**atpD ATP synthase subunit beta, Mycolicibacterium smegmatis**

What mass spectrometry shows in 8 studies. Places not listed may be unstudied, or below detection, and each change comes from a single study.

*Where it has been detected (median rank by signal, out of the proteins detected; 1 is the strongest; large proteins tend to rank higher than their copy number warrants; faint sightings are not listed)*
* cultured cells	no. 81 of 2800 (7 studies, 15 to 170)

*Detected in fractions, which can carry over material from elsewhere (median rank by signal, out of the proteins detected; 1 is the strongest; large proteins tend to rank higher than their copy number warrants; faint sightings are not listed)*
* cultured cells, ribosomes	no. 57 of 3100 (1 study)
* cultured cells, soluble fraction	no. 100 of 1600 (1 study)